**Ehf (ETS homologous factor), Mus musculus [O70273]**

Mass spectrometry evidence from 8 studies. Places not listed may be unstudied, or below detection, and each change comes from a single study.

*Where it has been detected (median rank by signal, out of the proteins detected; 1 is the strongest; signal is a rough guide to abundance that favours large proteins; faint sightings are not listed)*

- pancreatic cancer organoids [rank 2700 of 5100 (1 study)]
- colon epithelium (Mus musculus with Citrobacter rodentium) [rank 3800 of 6300 (1 study)]
- colon [rank 4900 of 8800 (3 studies, 4300 to 6100)]
- large intestine [rank 4900 of 7300 (1 study)]

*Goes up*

- back skin of adult mice; imiquimod with vehicle gel vs vehicle gel only: quantified only in IMQ + vehicle (n=6)

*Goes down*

- mini-gut organoids grown from mouse Lgr5+ intestinal stem cells in Matrigel; differentiated enterocyte-like state (Wnt inhibition with IWP-2) vs crypt-like state (Wnt stimulation with CHIR99021): 6.3× (n=3)
- mini-gut organoids grown in Matrigel from mouse Lgr5+ intestinal stem cells; differentiated (Wnt inhibition, IWP-2) vs crypt-like (Wnt stimulation, CHIR99021): 6.4× (n=3)